Proteins in a nuclear extract from Arabidopsis thaliana rosette leaves expressing GFP-tagged phytochrome B (1 to 389 of 1557)

Nuclei were purified by sucrose-gradient centrifugation from mature rosette leaves of Arabidopsis plants grown under long days and harvested eight hours into the light period. The plants were phyB-9 mutants carrying an overexpressed phytochrome B–GFP fusion; phytochrome B is the red/far-red light photoreceptor that gathers into nuclear bodies called photobodies. The nuclei were broken open by sonication, and this extract served as the starting material from which GFP-fluorescent photobodies were later sorted.

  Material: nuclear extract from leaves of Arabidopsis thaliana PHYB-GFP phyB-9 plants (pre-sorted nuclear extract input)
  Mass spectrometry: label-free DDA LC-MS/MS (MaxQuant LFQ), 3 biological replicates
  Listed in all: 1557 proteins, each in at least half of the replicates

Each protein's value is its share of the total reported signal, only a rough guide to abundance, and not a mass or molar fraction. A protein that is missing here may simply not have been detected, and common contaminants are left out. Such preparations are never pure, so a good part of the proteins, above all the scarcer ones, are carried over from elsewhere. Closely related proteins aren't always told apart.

| rank | gene name | protein name | share (ppm) |
| --- | --- | --- | --- |
| 1 | At1g07660 | Histone H4 | 94000 |
| 2 | RCA | Ribulose bisphosphate carboxylase/oxygenase activase, chloroplastic | 44000 |
| 3 | At5g22880/At3g46030/At1g07790/… | Histone H2B.10 | 42000 |
| 4 | rbcL | Ribulose bisphosphate carboxylase large chain | 39000 |
| 5 | GLP1 | Germin-like protein subfamily 3 member 1 | 32000 |
| 6 | TUFA | Elongation factor Tu, chloroplastic | 29000 |
| 7 | At5g59870 | Probable histone H2A.7 | 17000 |
| 8 | PTAC16 | Protein PLASTID TRANSCRIPTIONALLY ACTIVE 16, chloroplastic | 14000 |
| 9 | At1g54690/At1g08880 | Probable histone H2AXb | 14000 |
| 10 | HTR4/At1g75600 | Histone H3.3 | 13000 |
| 11 | MRH10.13 | HAD superfamily, subfamily IIIB acid phosphatase | 13000 |
| 12 | PGK1 | Phosphoglycerate kinase 1, chloroplastic | 12000 |
| 13 | CLPC1 | Chaperone protein ClpC1, chloroplastic | 9800 |
| 14 | GAPB | Glyceraldehyde-3-phosphate dehydrogenase GAPB, chloroplastic | 8700 |
| 15 | A2/A4/A3/… | Elongation factor 1-alpha 2 | 8600 |
| 16 | TGG2 | Myrosinase 2 | 7600 |
| 17 | PHYB | Phytochrome B | 7300 |
| 18 | AAC1 | ADP,ATP carrier protein 1, mitochondrial | 7200 |
| 19 | At1g48610 | Putative DNA-binding protein At1g48610 | 7100 |
| 20 | NUA | Nuclear-pore anchor | 6200 |
| 21 | CRWN1 | Protein CROWDED NUCLEI 1 | 5900 |
| 22 | BRR2A | DExH-box ATP-dependent RNA helicase DExH12 | 5800 |
| 23 | PRP8A/PRP8B | Pre-mRNA-processing-splicing factor 8A | 5600 |
| 24 | atpB | ATP synthase subunit beta, chloroplastic | 5500 |
| 25 | GAPA1 | Glyceraldehyde-3-phosphate dehydrogenase GAPA1, chloroplastic | 5000 |
| 26 | atpA | ATP synthase subunit alpha, chloroplastic | 4500 |
| 27 | PDS5A | Sister chromatid cohesion protein PDS5 homolog A | 4400 |
| 28 | At2g30620 | Histone H1.2 | 4400 |
| 29 | PME3 | Pectinesterase/pectinesterase inhibitor 3 | 4400 |
| 30 | GER3 | Germin-like protein subfamily 3 member 3 | 4300 |
| 31 | RBCS-3B/RBCS-2B | Ribulose bisphosphate carboxylase small subunit 3B, chloroplastic | 4200 |
| 32 | At3g20820 | Leucine-rich repeat (LRR) family protein | 4200 |
| 33 | HON4 | At3g18035 | 4100 |
| 34 | HON5 | At1g48620 | 4100 |
| 35 | CLO/GFL | 110 kDa U5 small nuclear ribonucleoprotein component CLO | 4000 |
| 36 | ACT2/ACT8 | Actin-2 | 4000 |
| 37 | GB210 | Nuclear pore complex protein GP210 | 3900 |
| 38 | CRWN4 | Protein CROWDED NUCLEI 4 | 3800 |
| 39 | CAS | Calcium sensing receptor, chloroplastic | 3800 |
| 40 | NUP155 | Nuclear pore complex protein NUP155 | 3700 |
| 41 | EIF4A1/TIF4A-3 | Eukaryotic initiation factor 4A-1 | 3700 |
| 42 | T23J7.130 | Aldose 1-epimerase | 3600 |
| 43 | AHA1 | ATPase 1, plasma membrane-type | 3500 |
| 44 | MCL19.12 | Guanylate-binding family protein | 3400 |
| 45 | PAE7 | Pectin acetylesterase 7 | 3300 |
| 46 | SUN1 | SUN domain-containing protein 1 | 3200 |
| 47 | BCA2 | Beta carbonic anhydrase 2, chloroplastic | 3100 |
| 48 | CBF5 | H/ACA ribonucleoprotein complex subunit 4 | 3000 |
| 49 | GEBPL | GLABROUS1 enhancer-binding protein-like | 2900 |
| 50 | LHCA3 | Photosystem I chlorophyll a/b-binding protein 3-1, chloroplastic | 2900 |
| 51 | LHCB1.2/LHCB1.1/LHCB1.3 | Chlorophyll a-b binding protein 3, chloroplastic | 2800 |
| 52 | PRP19B | Pre-mRNA-processing factor 19 homolog 2 | 2800 |
| 53 | At1g78830 | EP1-like glycoprotein 2 | 2800 |
| 54 | XYL1 | Alpha-xylosidase 1 | 2700 |
| 55 | RBCS-1A | Ribulose bisphosphate carboxylase small subunit 1A, chloroplastic | 2700 |
| 56 | HSP70-1 | Heat shock 70 kDa protein 1 | 2600 |
| 57 | CPN60B1 | Chaperonin 60 subunit beta 1, chloroplastic | 2600 |
| 58 | At5g27670 | Probable histone H2A.5 | 2500 |
| 59 | NOP56 | Nucleolar protein 56 | 2500 |
| 60 | TKL-1 | Transketolase-1, chloroplastic | 2500 |
| 61 | FBA8 | Fructose-bisphosphate aldolase 8, cytosolic | 2400 |
| 62 | LHCB4.1 | Chlorophyll a-b binding protein CP29.1, chloroplastic | 2400 |
| 63 | NUP205 | Nuclear pore complex protein NUP205 | 2300 |
| 64 | CHC2 | Clathrin heavy chain 2 | 2300 |
| 65 | BCA1 | Beta carbonic anhydrase 1, chloroplastic | 2200 |
| 66 | CHR11 | Chromatin-remodeling protein 11 | 2200 |
| 67 | EMB2765 | P-loop containing nucleoside triphosphate hydrolases superfamily protein | 2200 |
| 68 | DGR2 | Protein DUF642 L-GALACTONO-1,4-LACTONE-RESPONSIVE GENE 2 | 2200 |
| 69 | At1g04040 | At1g04040/F21M11_2 | 2200 |
| 70 | NOP5-2 | Probable nucleolar protein 5-2 | 2100 |
| 71 | At1g61730 | Probable transcription factor At1g61730 | 2100 |
| 72 | CSP41B | Chloroplast stem-loop binding protein of 41 kDa b, chloroplastic | 2100 |
| 73 | ARP4 | Actin-related protein 4 | 2100 |
| 74 | CDC5 | Cell division cycle 5-like protein | 2100 |
| 75 | At1g49750 | AT1G49750 protein | 2000 |
| 76 | XTH4 | Xyloglucan endotransglucosylase/hydrolase protein 4 | 2000 |
| 77 | CHLOROPHYLL | Chlorophyll a-b binding protein, chloroplastic | 2000 |
| 78 | NRPB1 | DNA-directed RNA polymerase II subunit RPB1 | 1900 |
| 79 | NUP133 | Nuclear pore complex protein NUP133 | 1900 |
| 80 | LHCB4.2 | Chlorophyll a-b binding protein CP29.2, chloroplastic | 1900 |
| 81 | NUP93A | Nuclear pore complex protein NUP93A | 1900 |
| 82 | PER12 | Peroxidase 12 | 1900 |
| 83 | LOS1 | Elongation factor 2 | 1900 |
| 84 | At2g10940 | At2g10940/F15K19.1 | 1800 |
| 85 | At5g11420 | BIIDXI-like protein At5g11420 | 1800 |
| 86 | PIP2-1 | Aquaporin PIP2-1 | 1800 |
| 87 | TGG1 | Myrosinase 1 | 1800 |
| 88 | At1g52740/At2g38810/H2AV/… | Probable histone H2A variant 3 | 1800 |
| 89 | HSP90-2/HSP90-3/HSP90-4 | Heat shock protein 90-2 | 1800 |
| 90 | RANGAP1 | RAN GTPase-activating protein 1 | 1800 |
| 91 | HDT3 | Histone deacetylase HDT3 | 1800 |
| 92 | NUCL1 | Nucleolin 1 | 1800 |
| 93 | RAT5/At4g27230/At1g51060 | Histone H2A.6 | 1700 |
| 94 | psbC | Photosystem II CP43 reaction center protein | 1700 |
| 95 | TIF4A-2 | Eukaryotic initiation factor 4A-2 | 1600 |
| 96 | GAPC2 | Glyceraldehyde-3-phosphate dehydrogenase GAPC2, cytosolic | 1600 |
| 97 | FIB1 | rRNA 2'-O-methyltransferase fibrillarin 1 | 1600 |
| 98 | CRWN3 | Protein CROWDED NUCLEI 3 | 1600 |
| 99 | At5g67630 | RuvB-like helicase | 1600 |
| 100 | LHCB5 | Chlorophyll a-b binding protein CP26, chloroplastic | 1600 |
| 101 | CHC1 | Clathrin heavy chain 1 | 1500 |
| 102 | SKIP | SNW/SKI-interacting protein | 1400 |
| 103 | PRP19A | Pre-mRNA-processing factor 19 homolog 1 | 1400 |
| 104 | T32B20.g | Tetratricopeptide repeat (TPR)-like superfamily protein | 1400 |
| 105 | ABCG36/ABCG35 | ABC transporter G family member 36 | 1400 |
| 106 | GSTF2/GSTF3 | Glutathione S-transferase F2 | 1400 |
| 107 | At2g43770 | At2g43770 | 1400 |
| 108 | METK4 | S-adenosylmethionine synthase 4 | 1400 |
| 109 | SFR2 | Galactolipid galactosyltransferase SFR2, chloroplastic | 1400 |
| 110 | WIT2 | WPP domain-interacting tail-anchored protein 2 | 1400 |
| 111 | LHCA4 | Chlorophyll a-b binding protein 4, chloroplastic | 1400 |
| 112 | HIR3 | Hypersensitive-induced response protein 3 | 1300 |
| 113 | NRPB2 | DNA-directed RNA polymerase II subunit 2 | 1300 |
| 114 | F22O6_120 | At3g52500 | 1300 |
| 115 | At2g21390 | Coatomer subunit alpha-2 | 1300 |
| 116 | At5g02560 | Probable histone H2A.4 | 1300 |
| 117 | At1g78850/At1g78860 | EP1-like glycoprotein 3 | 1300 |
| 118 | At2g37470 | Histone H2B.4 | 1300 |
| 119 | ATPC1 | ATP synthase gamma chain 1, chloroplastic | 1300 |
| 120 | PDS5C | Sister chromatid cohesion protein PDS5 homolog C | 1300 |
| 121 | LLP | Lectin-like protein | 1300 |
| 122 | At5g14170 | SWI/SNF complex component SNF12 homolog | 1200 |
| 123 | RIN1 | RuvB-like protein 1 | 1200 |
| 124 | TOC75-3 | Protein TOC75-3, chloroplastic | 1200 |
| 125 | GSTF8 | Glutathione S-transferase F8, chloroplastic | 1200 |
| 126 | TIC110 | Protein TIC110, chloroplastic | 1200 |
| 127 | rps3 | Small ribosomal subunit protein uS3c | 1200 |
| 128 | CAT2 | Catalase-2 | 1200 |
| 129 | CPN60A1 | Chaperonin 60 subunit alpha 1, chloroplastic | 1200 |
| 130 | ARP7 | Actin-related protein 7 | 1200 |
| 131 | FBA2 | Fructose-bisphosphate aldolase 2, chloroplastic | 1200 |
| 132 | MS1 | 5-methyltetrahydropteroyltriglutamate--homocysteine methyltransferase 1 | 1200 |
| 133 | At3g03920 | Putative H/ACA ribonucleoprotein complex subunit 1-like protein 1 | 1200 |
| 134 | MSI4 | WD-40 repeat-containing protein MSI4 | 1200 |
| 135 | HDT2 | Histone deacetylase HDT2 | 1200 |
| 136 | HOS1 | E3 ubiquitin-protein ligase HOS1 | 1200 |
| 137 | CAT3 | Catalase-3 | 1100 |
| 138 | RPS4A/RPS4B/RPS4D | Small ribosomal subunit protein eS4z | 1100 |
| 139 | NUP85 | Nuclear pore complex protein NUP85 | 1100 |
| 140 | GRF1 | 14-3-3-like protein GF14 chi | 1100 |
| 141 | RPL3A | Large ribosomal subunit protein uL3c | 1100 |
| 142 | RH3 | DEAD-box ATP-dependent RNA helicase 3, chloroplastic | 1100 |
| 143 | SECA1 | Protein translocase subunit SECA1, chloroplastic | 1100 |
| 144 | At1g56190 | Phosphoglycerate kinase 2, chloroplastic | 1100 |
| 145 | psbB | Photosystem II CP47 reaction center protein | 1100 |
| 146 | MOJ9.20 | Eukaryotic aspartyl protease family protein | 1100 |
| 147 | At5g20950 | Beta-D-glucan exohydrolase-like protein | 1100 |
| 148 | DRP1A | Phragmoplastin DRP1A | 1000 |
| 149 | RPL4A | Large ribosomal subunit protein uL4z | 1000 |
| 150 | ACT7 | Actin-7 | 1000 |
| 151 | SAP130B/SAP130A | Spliceosome-associated protein 130 B | 1000 |
| 152 | PATL1 | Patellin-1 | 1000 |
| 153 | NUP1 | Nuclear pore complex protein NUP1 | 1000 |
| 154 | GLDP1 | Glycine dehydrogenase (decarboxylating) 1, mitochondrial | 1000 |
| 155 | At4g39680 | SAP domain-containing protein | 1000 |
| 156 | TIG | Trigger factor-like protein TIG, Chloroplastic | 1000 |
| 157 | ARP1 | Large ribosomal subunit protein uL3z | 990 |
| 158 | At1g80930 | At1g80930/F23A5_23 | 980 |
| 159 | GAPC1 | Glyceraldehyde-3-phosphate dehydrogenase GAPC1, cytosolic | 980 |
| 160 | RPL4 | Large ribosomal subunit protein uL4c | 970 |
| 161 | RPL13B | Large ribosomal subunit protein eL13z | 970 |
| 162 | MSI1 | Histone-binding protein MSI1 | 960 |
| 163 | At5g08670/At5g08690/At5g08680 | ATP synthase subunit beta-1, mitochondrial | 950 |
| 164 | NUP160 | Nuclear pore complex protein NUP160 | 950 |
| 165 | TUBB3/TUBB2 | Tubulin beta-3 chain | 930 |
| 166 | VHA-A | V-type proton ATPase catalytic subunit A | 930 |
| 167 | RPL5A | Large ribosomal subunit protein uL18z | 930 |
| 168 | LOX2 | Lipoxygenase 2, chloroplastic | 930 |
| 169 | GAPA2 | Glyceraldehyde-3-phosphate dehydrogenase GAPA2, chloroplastic | 920 |
| 170 | At3g18790 | AT3G18790 protein | 910 |
| 171 | MEE13.8 | P-loop containing nucleoside triphosphate hydrolases superfamily protein | 910 |
| 172 | GDCST | Aminomethyltransferase, mitochondrial | 910 |
| 173 | HCF173 | Protein HIGH CHLOROPHYLL FLUORESCENCE PHENOTYPE 173, chloroplastic | 900 |
| 174 | PRL1 | Protein pleiotropic regulatory locus 1 | 890 |
| 175 | SUN2 | SUN domain-containing protein 2 | 880 |
| 176 | PSAF | Photosystem I reaction center subunit III, chloroplastic | 880 |
| 177 | STN7 | Serine/threonine-protein kinase STN7, chloroplastic | 880 |
| 178 | SHM1 | Serine hydroxymethyltransferase 1, mitochondrial | 870 |
| 179 | RANGAP2 | RAN GTPase-activating protein 2 | 860 |
| 180 | SMC3 | Structural maintenance of chromosomes protein 3 | 850 |
| 181 | RPL15B/RPL15A | Large ribosomal subunit protein eL15y | 850 |
| 182 | PSAK | Photosystem I reaction center subunit psaK, chloroplastic | 840 |
| 183 | SCPL46 | Serine carboxypeptidase-like 46 | 840 |
| 184 | RPL18C | Large ribosomal subunit protein eL18x | 840 |
| 185 | HAT | Zinc finger BED domain-containing protein DAYSLEEPER | 840 |
| 186 | LHCB2.1/LHCB2.2/LHCB2.4 | Chlorophyll a-b binding protein 2.1, chloroplastic | 840 |
| 187 | rpl2-A | Large ribosomal subunit protein uL2cz/uL2cy | 830 |
| 188 | At5g41770 | Crooked neck protein, putative / cell cycle protein | 830 |
| 189 | CYP18-2 | Peptidyl-prolyl cis-trans isomerase CYP18-2 | 820 |
| 190 | GLN2 | Glutamine synthetase, chloroplastic/mitochondrial | 820 |
| 191 | EXPA1 | Expansin-A1 | 800 |
| 192 | At4g24780 | Probable pectate lyase 18 | 800 |
| 193 | rpl16 | Large ribosomal subunit protein uL16c | 800 |
| 194 | FBA1 | Fructose-bisphosphate aldolase 1, chloroplastic | 790 |
| 195 | PSBS | Photosystem II 22 kDa protein, chloroplastic | 790 |
| 196 | IMPA2 | Importin subunit alpha-2 | 770 |
| 197 | SMC1 | Structural maintenance of chromosomes protein 1 | 760 |
| 198 | RPP0B/RPP0C/RPP0A | Large ribosomal subunit protein uL10y | 760 |
| 199 | psbD | Photosystem II D2 protein | 750 |
| 200 | At3g49601 | Pre-mRNA-splicing factor | 740 |
| 201 | DRP2B | Dynamin-2B | 740 |
| 202 | NUP98A | Nuclear pore complex protein NUP98A | 740 |
| 203 | BAG7 | BAG family molecular chaperone regulator 7 | 740 |
| 204 | HEXO3 | Beta-hexosaminidase 3 | 740 |
| 205 | RPL13 | Large ribosomal subunit protein uL13c | 740 |
| 206 | rps8 | Small ribosomal subunit protein uS8c | 730 |
| 207 | rps4 | Small ribosomal subunit protein uS4c | 730 |
| 208 | At1g07360 | Zinc finger CCCH domain-containing protein 4 | 720 |
| 209 | RPS6B | Small ribosomal subunit protein eS6y | 720 |
| 210 | TUBB4 | Tubulin beta-4 chain | 720 |
| 211 | NUP96 | Nuclear pore complex protein NUP96 | 720 |
| 212 | MMI9.18 | Plant invertase/pectin methylesterase inhibitor superfamily protein | 720 |
| 213 | RPL21 | Large ribosomal subunit protein bL21c | 720 |
| 214 | BRM | ATP-dependent helicase BRM | 710 |
| 215 | OSCA3.1 | Hyperosmolality-gated Ca2+ permeable channel 3.1 | 710 |
| 216 | RPL7B | Large ribosomal subunit protein uL30y | 710 |
| 217 | DEGP1 | Protease Do-like 1, chloroplastic | 700 |
| 218 | RPL9B | Large ribosomal subunit protein uL6z/uL6y | 700 |
| 219 | PDP3 | PWWP domain-containing protein 3 | 700 |
| 220 | At2g45640 | Histone deacetylase complex subunit SAP18 | 700 |
| 221 | HDC1 | Zinc finger CCCH domain protein | 690 |
| 222 | MSJ1.11 | Nuclear protein-like | 690 |
| 223 | RPS9B/RPS9C | Small ribosomal subunit protein uS4z | 680 |
| 224 | TOC159 | Translocase of chloroplast 159, chloroplastic | 680 |
| 225 | BIP2 | Heat shock 70 kDa protein BIP2 | 670 |
| 226 | At1g10580 | Pre-mRNA-processing factor 17 | 660 |
| 227 | ENH1 | Rubredoxin family protein | 660 |
| 228 | LHCA1 | Chlorophyll a-b binding protein 6, chloroplastic | 660 |
| 229 | SR34A | Serine/arginine-rich splicing factor SR34A | 650 |
| 230 | VHA-B1/VHA-B3 | V-type proton ATPase subunit B1 | 650 |
| 231 | NRPB3 | DNA-directed RNA polymerases II, IV and V subunit 3 | 650 |
| 232 | RPS14A | Small ribosomal subunit protein uS11z | 650 |
| 233 | At4g34450 | Coatomer subunit gamma | 650 |
| 234 | At3g06530 | Uncharacterized protein At3g06530 | 640 |
| 235 | GGT1 | Glutathione hydrolase 1 | 640 |
| 236 | rps7-A | Small ribosomal subunit protein uS7cz/uS7cy | 630 |
| 237 | GTL1 | Trihelix transcription factor GTL1 | 630 |
| 238 | FBA5 | Fructose-bisphosphate aldolase 5, cytosolic | 620 |
| 239 | VIPP1 | Membrane-associated protein VIPP1, chloroplastic | 620 |
| 240 | MDH1 | Malate dehydrogenase 1, cytoplasmic | 620 |
| 241 | GLP4 | Germin-like protein subfamily 2 member 1 | 610 |
| 242 | GLU1 | Ferredoxin-dependent glutamate synthase 1, chloroplastic/mitochondrial | 600 |
| 243 | NRPB5A | DNA-directed RNA polymerases II and IV subunit 5A | 590 |
| 244 | RPS3A/RPS3B | Small ribosomal subunit protein uS3z | 590 |
| 245 | EMB2769 | Cwf15 / Cwc15 cell cycle control family protein | 590 |
| 246 | At2g17930 | Non-specific serine/threonine protein kinase | 580 |
| 247 | PCH1 | Protein PHOTOPERIODIC CONTROL OF HYPOCOTYL 1 | 580 |
| 248 | DRP1E | Phragmoplastin DRP1E | 580 |
| 249 | RPS1 | Small ribosomal subunit protein bS1c | 580 |
| 250 | PSB33 | Rieske (2Fe-2S) domain-containing protein | 580 |
| 251 | CHLD | Magnesium-chelatase subunit ChlD, chloroplastic | 570 |
| 252 | NUP107 | Nuclear pore complex protein NUP107 | 570 |
| 253 | HSP90-5 | Heat shock protein 90-5, chloroplastic | 570 |
| 254 | At3g47520 | Malate dehydrogenase, chloroplastic | 570 |
| 255 | F15G16.210 | Eukaryotic aspartyl protease family protein | 570 |
| 256 | RPS18A | Small ribosomal subunit protein uS13z/uS13y/uS13x | 560 |
| 257 | LTP5 | Non-specific lipid-transfer protein 5 | 560 |
| 258 | At2g24280 | Alpha/beta-Hydrolases superfamily protein | 550 |
| 259 | KAS1 | 3-oxoacyl-[acyl-carrier-protein] synthase I, chloroplastic | 550 |
| 260 | RAE1 | Protein RAE1 | 550 |
| 261 | LRX3 | Leucine-rich repeat extensin-like protein 3 | 550 |
| 262 | RPL6B/RPL6C | Large ribosomal subunit protein eL6y | 550 |
| 263 | HCF244 | Protein HIGH CHLOROPHYLL FLUORESCENCE PHENOTYPE 244, chloroplastic | 550 |
| 264 | SWI3A | SWI/SNF complex subunit SWI3A | 550 |
| 265 | TIC214 | Protein TIC 214 | 540 |
| 266 | RNJ | Ribonuclease J | 540 |
| 267 | At1g32060 | Phosphoribulokinase, chloroplastic | 540 |
| 268 | ARID4 | AT-rich interactive domain-containing protein 4 | 530 |
| 269 | MAD1 | Mitotic spindle checkpoint protein MAD1 | 530 |
| 270 | CHLI1 | Magnesium-chelatase subunit ChlI-1, chloroplastic | 530 |
| 271 | PIP1-2 | Aquaporin PIP1-2 | 530 |
| 272 | TUBA3/TUBA5 | Tubulin alpha-3 chain | 530 |
| 273 | CWINV1 | Beta-fructofuranosidase, insoluble isoenzyme CWINV1 | 530 |
| 274 | FFC | Signal recognition particle subunit SRP54, chloroplastic | 520 |
| 275 | MOS4 | Pre-mRNA-splicing factor SPF27 homolog | 520 |
| 276 | KAKU4 | Protein KAKU4 | 520 |
| 277 | GRF6 | 14-3-3-like protein G-BOX factor 14 lambda | 510 |
| 278 | ENO2 | Bifunctional enolase 2/transcriptional activator | 510 |
| 279 | FGT1 | Protein FORGETTER 1 | 510 |
| 280 | GLO1 | Glycolate oxidase 1 | 510 |
| 281 | rpoB | DNA-directed RNA polymerase subunit beta | 510 |
| 282 | RPL18AB | Large ribosomal subunit protein eL20y | 510 |
| 283 | APS1 | ATP sulfurylase 1, chloroplastic | 500 |
| 284 | SAHH1 | Adenosylhomocysteinase 1 | 500 |
| 285 | NHL3 | NDR1/HIN1-like protein 3 | 500 |
| 286 | CRWN2 | Protein CROWDED NUCLEI 2 | 500 |
| 287 | HDA19 | Histone deacetylase 19 | 500 |
| 288 | At3g04930 | Probable transcription factor At3g04930 | 490 |
| 289 | CuAOalpha2 | Amine oxidase [copper-containing] alpha 2, peroxisomal | 490 |
| 290 | RPT3 | 26S proteasome regulatory subunit 6B homolog | 490 |
| 291 | RPL12C/RPL12A | Large ribosomal subunit protein bL12cx | 490 |
| 292 | EIF4A3 | Eukaryotic initiation factor 4A-III homolog | 490 |
| 293 | REC1 | Protein REDUCED CHLOROPLAST COVERAGE 1 | 490 |
| 294 | NUP88 | Nuclear pore complex protein NUP88 | 490 |
| 295 | AVP1 | Pyrophosphate-energized vacuolar membrane proton pump 1 | 480 |
| 296 | GLO2 | Glycolate oxidase 2 | 480 |
| 297 | APF2 | Aspartyl protease family protein 2 | 480 |
| 298 | FIB2 | rRNA 2'-O-methyltransferase fibrillarin 2 | 470 |
| 299 | AGT1 | Serine--glyoxylate aminotransferase | 470 |
| 300 | THO2 | THO complex subunit 2 | 460 |
| 301 | SCPL34 | Serine carboxypeptidase-like 34 | 460 |
| 302 | ASIL1 | Trihelix transcription factor ASIL1 | 460 |
| 303 | rpl14 | Large ribosomal subunit protein uL14c | 450 |
| 304 | At5g20200 | Nucleoporin-like protein | 450 |
| 305 | RPS8A | Small ribosomal subunit protein eS8z | 450 |
| 306 | SNL2 | Paired amphipathic helix protein Sin3-like 2 | 450 |
| 307 | RPS5A | Small ribosomal subunit protein uS7z | 450 |
| 308 | rpl22 | Large ribosomal subunit protein uL22c | 450 |
| 309 | At1g06760 | Histone H1.1 | 450 |
| 310 | CHR12 | Probable ATP-dependent DNA helicase CHR12 | 450 |
| 311 | TUBA6 | Tubulin alpha-6 chain | 440 |
| 312 | LEA26 | At2g44060 | 440 |
| 313 | psaA | Photosystem I P700 chlorophyll a apoprotein A1 | 440 |
| 314 | petA | Cytochrome f | 440 |
| 315 | SBT1.2 | Subtilisin-like protease SBT1.2 | 430 |
| 316 | CAC3 | Acetyl-coenzyme A carboxylase carboxyl transferase subunit alpha, chloroplastic | 420 |
| 317 | RPS9 | Small ribosomal subunit protein uS9c | 420 |
| 318 | rps2 | Small ribosomal subunit protein uS2c | 420 |
| 319 | RPN2 | Dolichyl-diphosphooligosaccharide--protein glycosyltransferase subunit 2 | 410 |
| 320 | RPL12B/RPL12A/RPL12C | Large ribosomal subunit protein uL11y | 410 |
| 321 | BOU | Mitochondrial carnitine/acylcarnitine carrier-like protein | 410 |
| 322 | RPL8A | Large ribosomal subunit protein uL2z | 410 |
| 323 | FDH1 | Formate dehydrogenase, chloroplastic/mitochondrial | 410 |
| 324 | U2A' | U2 small nuclear ribonucleoprotein A' | 400 |
| 325 | BGLU44 | Beta-glucosidase 44 | 400 |
| 326 | RPS2C/RPS2D | Small ribosomal subunit protein uS5x | 400 |
| 327 | PGK3 | Phosphoglycerate kinase 3, cytosolic | 400 |
| 328 | PIP2-7 | Aquaporin PIP2-7 | 400 |
| 329 | SCC3 | Sister-chromatid cohesion protein 3 | 390 |
| 330 | GT-2 | Trihelix transcription factor GT-2 | 390 |
| 331 | RPN1A | 26S proteasome non-ATPase regulatory subunit 2 homolog A | 390 |
| 332 | RPL34B | Large ribosomal subunit protein eL34y | 390 |
| 333 | GYRA | DNA gyrase subunit A, chloroplastic/mitochondrial | 390 |
| 334 | DJA7 | Molecular chaperone Hsp40/DnaJ family protein | 390 |
| 335 | DTC | Mitochondrial dicarboxylate/tricarboxylate transporter DTC | 390 |
| 336 | KIN14A | Kinesin-like protein KIN-14A | 390 |
| 337 | RLT2 | Homeobox-DDT domain protein RLT2 | 390 |
| 338 | rps5 | Small ribosomal subunit protein uS5c | 390 |
| 339 | CHLH | Magnesium-chelatase subunit ChlH, chloroplastic | 390 |
| 340 | AHA11 | ATPase 11, plasma membrane-type | 380 |
| 341 | RPT5A/RPT5B | 26S proteasome regulatory subunit 6A homolog A | 380 |
| 342 | psbA | Photosystem II protein D1 | 380 |
| 343 | PGR5 | Protein PROTON GRADIENT REGULATION 5, chloroplastic | 380 |
| 344 | GGAT1/GGAT2 | Glutamate--glyoxylate aminotransferase 1 | 380 |
| 345 | NUP43 | Nuclear pore complex protein NUP43 | 380 |
| 346 | At4g02470 | AAA-type ATPase family protein | 380 |
| 347 | APX1 | L-ascorbate peroxidase 1, cytosolic | 380 |
| 348 | ACR11 | ACT domain-containing protein ACR11 | 370 |
| 349 | HSP70-6 | Heat shock 70 kDa protein 6, chloroplastic | 370 |
| 350 | BG2 | Glucan endo-1,3-beta-glucosidase, acidic isoform | 370 |
| 351 | SEC13B | Protein transport protein SEC13 homolog B | 370 |
| 352 | RPL11A/RPL11B | Large ribosomal subunit protein uL5z | 370 |
| 353 | At3g01060 | Lysine-tRNA ligase | 370 |
| 354 | RPL24 | Large ribosomal subunit protein uL24c | 370 |
| 355 | CPEFG | Elongation factor G, chloroplastic | 370 |
| 356 | At5g47190 | Large ribosomal subunit protein bL19cy | 360 |
| 357 | BCA4 | Beta carbonic anhydrase 4 | 360 |
| 358 | rpoC1 | DNA-directed RNA polymerase subunit beta' | 360 |
| 359 | RPS3AA | Small ribosomal subunit protein eS1z | 360 |
| 360 | RSZ22A | Serine/arginine-rich splicing factor RSZ22A | 360 |
| 361 | RPL15 | Large ribosomal subunit protein uL15c | 360 |
| 362 | ATE1 | ATPase E1 | 360 |
| 363 | At4g31490/At4g31480 | Coatomer subunit beta-2 | 350 |
| 364 | NUP62 | Nuclear pore complex protein NUP62 | 350 |
| 365 | At3g58110 | Uncharacterized protein | 350 |
| 366 | ATJ2 | Chaperone protein dnaJ 2 | 350 |
| 367 | rpoC2 | DNA-directed RNA polymerase subunit beta'' | 350 |
| 368 | SR45 | Serine/arginine-rich splicing factor SR45 | 350 |
| 369 | At1g70730 | Probable phosphoglucomutase, cytoplasmic 2 | 350 |
| 370 | SPT16 | FACT complex subunit SPT16 | 350 |
| 371 | At1g57720 | Probable elongation factor 1-gamma 2 | 340 |
| 372 | At2g44210 | At2g44210/F4I1.2 | 340 |
| 373 | psaB | Photosystem I P700 chlorophyll a apoprotein A2 | 340 |
| 374 | At2g03510 | Expressed protein | 340 |
| 375 | FKBP53 | Peptidyl-prolyl cis-trans isomerase FKBP53 | 340 |
| 376 | HMGB9 | High mobility group B protein 9 | 340 |
| 377 | TIF3I1 | Eukaryotic translation initiation factor 3 subunit I | 340 |
| 378 | CTIMC | Triosephosphate isomerase, cytosolic | 340 |
| 379 | At1g75040 | Pathogenesis-related protein 5 | 340 |
| 380 | MPT3 | Mitochondrial phosphate carrier protein 3, mitochondrial | 340 |
| 381 | emb2734 | ARM repeat superfamily protein | 330 |
| 382 | KNAT4 | Homeobox protein knotted-1-like 4 | 330 |
| 383 | At1g33811 | GDSL esterase/lipase At1g33811 | 330 |
| 384 | SEH1 | Protein SEH1 | 330 |
| 385 | NAP1;2 | Nucleosome assembly protein 1;2 | 330 |
| 386 | RPL27C | Large ribosomal subunit protein eL27x | 330 |
| 387 | RH37 | DEAD-box ATP-dependent RNA helicase 37 | 330 |
| 388 | LHCA2 | Photosystem I chlorophyll a/b-binding protein 2, chloroplastic | 330 |
| 389 | FLN2 | Fructokinase-like 2, chloroplastic | 330 |

Histones and nuclear envelope and pore proteins such as CRWN1, NUA, GP210, NUP155 and SUN1 fit a nuclear preparation. Rubisco large chain, Rubisco activase, plastid elongation factor Tu and other chloroplast proteins also rank near the top, so this crude leaf nuclear fraction carries substantial plastid material. Phytochrome B ranks higher than it would in wild-type leaves because the GFP-tagged form is overexpressed.